Uncharacterized protein (CLGN), Gallus gallus [F1NPD5]

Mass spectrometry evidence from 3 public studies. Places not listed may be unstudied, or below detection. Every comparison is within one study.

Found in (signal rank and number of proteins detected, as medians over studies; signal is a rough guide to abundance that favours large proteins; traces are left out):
brain  no. 2600 of 6300 (1 study)
midbrain  no. 3700 of 5800 (1 study)

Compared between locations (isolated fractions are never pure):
migrasomes (collagen) vs cell body [Gallus gallus embryo cells]: 4× higher (n=3)
migrasomes (trypsin) vs cell body [Gallus gallus embryo cells]: 3.3× higher (n=2)